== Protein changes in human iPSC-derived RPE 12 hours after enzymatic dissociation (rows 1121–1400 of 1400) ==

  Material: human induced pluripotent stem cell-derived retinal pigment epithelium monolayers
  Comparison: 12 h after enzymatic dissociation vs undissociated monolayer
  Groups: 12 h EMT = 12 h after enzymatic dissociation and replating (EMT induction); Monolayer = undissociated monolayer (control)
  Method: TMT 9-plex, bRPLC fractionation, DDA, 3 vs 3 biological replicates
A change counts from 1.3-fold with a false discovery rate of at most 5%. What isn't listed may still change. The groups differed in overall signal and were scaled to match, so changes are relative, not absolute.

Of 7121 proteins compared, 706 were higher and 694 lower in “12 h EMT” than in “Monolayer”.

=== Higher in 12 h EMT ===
  CSNK1E — 1.3x, q=0.0001
  TRMT1 — 1.3x, q=5e-06
  MCM7 — 1.3x, q=5e-06
  HMGA1 — 1.3x, q=0.0005
  VPS37B — 1.3x, q=3e-06
  CSNK1A1/CSNK1A1L — 1.3x, q=5e-06
  TPM1 — 1.3x, q=0.001
  NOP56 — 1.3x, q=5e-06
  ANKRD13A — 1.3x, q=5e-06
  RERE — 1.3x, q=0.008
  NCL — 1.3x, q=6e-06
  ZC3H13 — 1.3x, q=6e-06
  RAB11FIP1 — 1.3x, q=5e-06
  SPEN — 1.3x, q=4e-06
  NUS1 — 1.3x, q=0.0002
  POLR1F — 1.3x, q=3e-05
  ZNFX1 — 1.3x, q=5e-06
  SMNDC1 — 1.3x, q=4e-06
  ENTR1 — 1.3x, q=3e-05
  USP38 — 1.3x, q=5e-06
  RPL23A — 1.3x, q=0.0001
  UTP11 — 1.3x, q=1e-05
  TPM2 — 1.3x, q=0.0006
  POLR1A — 1.3x, q=6e-06
  CLIC4 — 1.3x, q=5e-06
  CHURC1 — 1.3x, q=0.02
  SLC4A1AP — 1.3x, q=5e-06
  CDC73 — 1.3x, q=5e-06
  EIF2B2 — 1.3x, q=6e-05
  WBP4 — 1.3x, q=2e-05
  ZWILCH — 1.3x, q=0.0002
  CBLL1 — 1.3x, q=0.0005
  HSP90AB1 — 1.3x, q=6e-06
  PNN — 1.3x, q=6e-06
  RBM3 — 1.3x, q=6e-06
  RABGGTB — 1.3x, q=6e-06
  QSOX2 — 1.3x, q=5e-06
  NES — 1.3x, q=1e-05
  LRCH1 — 1.3x, q=2e-05
  BAG2 — 1.3x, q=5e-06
  WDR74 — 1.3x, q=7e-06
  PAWR — 1.3x, q=9e-06
  PPP1R18 — 1.3x, q=5e-06
  GRSF1 — 1.3x, q=5e-06
  ZNF281 — 1.3x, q=0.0003
  KRT8 — 1.3x, q=7e-06
  CALU — 1.3x, q=0.0006
  RPL30 — 1.3x, q=6e-06
  SUZ12 — 1.3x, q=1e-05
  MYO9B — 1.3x, q=6e-06
  DCUN1D3 — 1.3x, q=5e-05
  POLD3 — 1.3x, q=5e-06
  ZGPAT — 1.3x, q=7e-06
  SELENOS — 1.3x, q=7e-06
  MTRR — 1.3x, q=9e-06
  TARS1 — 1.3x, q=8e-06
  BTAF1 — 1.3x, q=7e-06
  ACTN4 — 1.3x, q=8e-06
  DIS3 — 1.3x, q=8e-06
  CDKN2AIPNL — 1.3x, q=0.0004
  SLC35F2 — 1.3x, q=0.001
  NKRF — 1.3x, q=8e-06
  TRMT6 — 1.3x, q=4e-05
  PEG10 — 1.3x, q=2e-05
  EHD4 — 1.3x, q=9e-06
  BACH1 — 1.3x, q=0.0002
  YME1L1 — 1.3x, q=9e-06
  MPP1 — 1.3x, q=0.01
  RASAL2 — 1.3x, q=4e-06
  RPS12 — 1.3x, q=8e-06
  RPL8 — 1.3x, q=9e-06
  POLR1G — 1.3x, q=0.0003
  RBM34 — 1.3x, q=7e-06
  IRGQ — 1.3x, q=9e-06
  PEX13 — 1.3x, q=2e-05
  BAG3 — 1.3x, q=6e-06
  RNF25 — 1.3x, q=0.0001
  POGLUT2 — 1.3x, q=9e-06
  MCM2 — 1.3x, q=9e-06
  AJUBA — 1.3x, q=9e-06
  EIF3I — 1.3x, q=9e-06
  RPS7 — 1.3x, q=9e-06
  RPS17 — 1.3x, q=9e-06
  RPL18 — 1.3x, q=5e-06
  ITPRIP — 1.3x, q=1e-05
  RC3H1 — 1.3x, q=0.001
  SRPRB — 1.3x, q=1e-05
  RPL35A — 1.3x, q=5e-06
  SET — 1.3x, q=5e-06
  PDCL3 — 1.3x, q=1e-05
  TRMT10A — 1.3x, q=0.003
  RPL10A — 1.3x, q=1e-05
  RANGAP1 — 1.3x, q=1e-05
  CHAF1B — 1.3x, q=0.0002
  CCT6A — 1.3x, q=9e-06
  DNAH3 — 1.3x, q=1e-05
  GLMN — 1.3x, q=1e-05
  SH3BP4 — 1.3x, q=1e-05
  RPLP0/RPLP0P6 — 1.3x, q=1e-05
  NPM1 — 1.3x, q=9e-06
  GSPT1 — 1.3x, q=1e-05
  ARHGEF2 — 1.3x, q=6e-06
  EIF3E — 1.3x, q=1e-05
  NR2C2AP — 1.3x, q=1e-05
  NAV1 — 1.3x, q=1e-05
  PAAT — 1.3x, q=0.001
  NSMCE2 — 1.3x, q=3e-05
  UBE2G2 — 1.3x, q=1e-05
  RNF126 — 1.3x, q=0.0001
  CRLF3 — 1.3x, q=1e-05
  DBN1 — 1.3x, q=1e-05
  AGPAT5 — 1.3x, q=1e-05
  ZNF830 — 1.3x, q=5e-05
  NCOA4 — 1.3x, q=0.0006
  CCDC12 — 1.3x, q=9e-06
  NFKB2 — 1.3x, q=1e-05
  SC5D — 1.3x, q=0.0003
  ARPC5L — 1.3x, q=1e-05
  NOC2L — 1.3x, q=9e-06
  PPP1R13L — 1.3x, q=9e-06
  CRABP1 — 1.3x, q=1e-05
  FNDC3B — 1.3x, q=1e-05
  S100A4 — 1.3x, q=0.0002
  UGDH — 1.3x, q=1e-05
  DDX54 — 1.3x, q=5e-06
  FRG1 — 1.3x, q=1e-05
  RPS11 — 1.3x, q=1e-05
  UBE2E1 — 1.3x, q=1e-05
  MYOF — 1.3x, q=1e-05
  RRP1 — 1.3x, q=1e-05
  LUC7L3 — 1.3x, q=9e-06
  NAA15 — 1.3x, q=1e-05
  KHDC4 — 1.3x, q=0.0001
  EIF1/EIF1B — 1.3x, q=7e-06
  PICALM — 1.3x, q=1e-05
  EIF3A — 1.3x, q=1e-05
  ZBTB40 — 1.3x, q=1e-05
  PGGT1B — 1.3x, q=0.0005
  CELF1 — 1.3x, q=1e-05
  ARG2 — 1.3x, q=0.0002
  CHMP4B — 1.3x, q=1e-05
  RPL18A — 1.3x, q=1e-05
  BOP1 — 1.3x, q=9e-06
  LIMD2 — 1.3x, q=9e-05
  TK1 — 1.3x, q=0.002
  ARMC8 — 1.3x, q=1e-05

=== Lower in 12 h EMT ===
  GNAZ — 1.4x, q=4e-06
  DAD1 — 1.4x, q=6e-06
  TYRP1 — 1.4x, q=3e-06
  CLN6 — 1.4x, q=0.0001
  SULF2 — 1.4x, q=1e-05
  GNA13 — 1.4x, q=4e-06
  PIP5K1C — 1.4x, q=2e-05
  BRD3 — 1.4x, q=4e-06
  ZFX/ZFY — 1.4x, q=3e-06
  PRR5 — 1.4x, q=0.003
  BSG — 1.4x, q=4e-06
  ENTPD8 — 1.4x, q=7e-05
  SLC37A4 — 1.4x, q=0.0006
  PGAP6 — 1.4x, q=3e-06
  SSBP2 — 1.4x, q=8e-05
  BMP1 — 1.4x, q=5e-06
  PTPRK — 1.4x, q=4e-06
  ARHGEF10L — 1.4x, q=4e-06
  FUT8 — 1.4x, q=5e-06
  DHTKD1 — 1.4x, q=4e-06
  SORCS2 — 1.4x, q=3e-06
  SLC25A29 — 1.4x, q=9e-05
  FUOM — 1.4x, q=2e-05
  COX14 — 1.4x, q=5e-06
  SLC11A2 — 1.4x, q=5e-06
  GLA — 1.4x, q=5e-06
  PLD3 — 1.4x, q=5e-06
  MANBA — 1.4x, q=4e-06
  CD63 — 1.3x, q=5e-06
  ABHD3 — 1.3x, q=0.0004
  LAMTOR5 — 1.3x, q=8e-05
  TMEM50B — 1.3x, q=0.0004
  NHSL1 — 1.3x, q=4e-06
  MPDZ — 1.3x, q=6e-06
  HSPA1L — 1.3x, q=0.003
  ITGB5 — 1.3x, q=6e-06
  MTFR1 — 1.3x, q=3e-05
  ATP1A3 — 1.3x, q=6e-06
  TTC33 — 1.3x, q=0.0001
  PLEKHA3 — 1.3x, q=8e-06
  TTYH2 — 1.3x, q=6e-06
  ARHGEF37 — 1.3x, q=6e-06
  RABGAP1L — 1.3x, q=6e-06
  GLT8D1 — 1.3x, q=6e-06
  SPPL2A — 1.3x, q=6e-06
  UACA — 1.3x, q=6e-06
  TCTN3 — 1.3x, q=0.0004
  TTYH3 — 1.3x, q=3e-05
  NHSL3 — 1.3x, q=1e-05
  TBKBP1 — 1.3x, q=5e-05
  KDM3B — 1.3x, q=7e-06
  JCAD — 1.3x, q=7e-06
  B4GAT1 — 1.3x, q=7e-06
  CACNA2D1 — 1.3x, q=1e-05
  AIG1 — 1.3x, q=3e-05
  AHDC1 — 1.3x, q=2e-05
  NARF — 1.3x, q=0.0001
  CNNM3 — 1.3x, q=6e-06
  COX7C — 1.3x, q=8e-06
  CYGB — 1.3x, q=8e-06
  PRDX3 — 1.3x, q=8e-06
  TNFRSF1A — 1.3x, q=0.0003
  SLIT3 — 1.3x, q=5e-06
  PPP1R3G — 1.3x, q=0.0002
  PDGFRB — 1.3x, q=8e-06
  DPP8 — 1.3x, q=3e-05
  STOM — 1.3x, q=5e-06
  MAOB — 1.3x, q=8e-06
  ANGPTL4 — 1.3x, q=2e-05
  BST2 — 1.3x, q=0.0006
  BTN3A3/BTN3A1 — 1.3x, q=9e-06
  MAN2B1 — 1.3x, q=7e-06
  AKAP7 — 1.3x, q=0.003
  PLXNB1 — 1.3x, q=6e-06
  GRAMD4 — 1.3x, q=8e-06
  FBXO44 — 1.3x, q=7e-05
  MAB21L1 — 1.3x, q=9e-06
  VEPH1 — 1.3x, q=0.0009
  NECTIN1 — 1.3x, q=3e-05
  SCARB1 — 1.3x, q=1e-05
  GAB1 — 1.3x, q=7e-06
  MAB21L2 — 1.3x, q=3e-05
  ARL8A — 1.3x, q=1e-05
  PLCE1 — 1.3x, q=1e-05
  DES — 1.3x, q=0.0001
  MPC2 — 1.3x, q=0.0002
  CIC — 1.3x, q=0.0003
  CXADR — 1.3x, q=1e-05
  FRMD4A — 1.3x, q=0.0001
  GPX4 — 1.3x, q=7e-06
  NEK7 — 1.3x, q=1e-05
  TMSB10 — 1.3x, q=0.0005
  NLRX1 — 1.3x, q=1e-05
  TACC3 — 1.3x, q=4e-05
  PIGH — 1.3x, q=8e-06
  PGAP1 — 1.3x, q=1e-05
  ADCY9 — 1.3x, q=0.001
  TM7SF2 — 1.3x, q=1e-05
  FHIP1A — 1.3x, q=3e-05
  NDUFS7 — 1.3x, q=1e-05
  LHX2 — 1.3x, q=6e-06
  NDUFS1 — 1.3x, q=1e-05
  ALG3 — 1.3x, q=0.0002
  TAX1BP1 — 1.3x, q=1e-05
  LAMP1 — 1.3x, q=1e-05
  CD47 — 1.3x, q=9e-06
  PPFIBP2 — 1.3x, q=1e-05
  RASSF2 — 1.3x, q=0.0004
  ACSS1 — 1.3x, q=1e-05
  TREX1 — 1.3x, q=0.0004
  TCIRG1 — 1.3x, q=7e-06
  QPRT — 1.3x, q=9e-06
  PROCR — 1.3x, q=0.001
  CCT6B — 1.3x, q=0.0001
  ITGA7 — 1.3x, q=9e-06
  CD59 — 1.3x, q=4e-05
  ERLIN2 — 1.3x, q=9e-06
  KDM4B — 1.3x, q=1e-05
  ITGA6 — 1.3x, q=1e-05
  NPC2 — 1.3x, q=1e-05
  FMNL2 — 1.3x, q=1e-05
  ATP6V0D1 — 1.3x, q=1e-05
  GGCX — 1.3x, q=9e-06
  TUBB4A — 1.3x, q=1e-05
  ACOT11 — 1.3x, q=1e-05
  KANK3 — 1.3x, q=0.0002
  HDAC11 — 1.3x, q=6e-05
  DENND1A — 1.3x, q=1e-05
  TSPAN8 — 1.3x, q=1e-05
  OTULINL — 1.3x, q=0.0003
  CA5B — 1.3x, q=1e-05
  PLPP1 — 1.3x, q=0.0002
  FAM174B — 1.3x, q=0.0001
  GSTM4/GSTM1 — 1.3x, q=0.006